Os05g0503300 – assimilatory sulfite reductase (ferredoxin) in Oryza sativa

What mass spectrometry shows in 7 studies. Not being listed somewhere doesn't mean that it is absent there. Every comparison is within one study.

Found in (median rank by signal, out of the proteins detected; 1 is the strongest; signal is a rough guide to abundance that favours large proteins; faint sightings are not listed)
  leaf — rank 480 of 7700 (4 studies, 260 to 730)
  seedling — rank 460 of 4200 (1 study)
  shoot — rank 540 of 4300 (1 study)
  shoot (Oryza sativa with Rhizoctonia solani) — rank 550 of 4300 (1 study)
  seed — rank 1300 of 6000 (1 study)
  cultured cells — rank 1200 of 1900 (1 study)

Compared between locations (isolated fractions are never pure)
  seed vs leaf [Oryza sativa]: 1.8× lower (n=3)